Title: PF3D7_1344700, Uncharacterized protein, Plasmodium falciparum

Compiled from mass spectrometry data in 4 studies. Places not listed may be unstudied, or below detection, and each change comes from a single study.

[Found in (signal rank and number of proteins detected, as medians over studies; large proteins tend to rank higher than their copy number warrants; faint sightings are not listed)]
gametocytes — no. 1500 of 4300 (1 study)
cultured cells — no. 1600 of 3800 (2 studies, 1500 to 1700)
asexual blood stage (Plasmodium falciparum with Homo sapiens) — no. 2600 of 5900 (1 study)

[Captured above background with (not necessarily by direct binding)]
streptavidin pull-downs from schizont-stage Plasmodium falciparum NF54 parasites cultured in human erythrocytes; PfSAMS-GFP-BirA pull-down vs wild-type NF54 control pull-down: quantified only in PfSAMS BioID (n=3)